Methionine aminopeptidase (MAP1B), Drosophila melanogaster

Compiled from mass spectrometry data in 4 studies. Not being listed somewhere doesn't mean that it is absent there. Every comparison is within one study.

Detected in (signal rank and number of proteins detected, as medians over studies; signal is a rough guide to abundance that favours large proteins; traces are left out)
prepupa	rank 2200 of 6900 (1 study)
flight muscle	rank 1400 of 2200 (1 study)
larva	rank 2700 of 5100 (2 studies, 2200 to 3200)

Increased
dissected guts of adult male Drosophila melanogaster | P. entomophila infection (16 h) vs uninfected | 1.7× (n=5)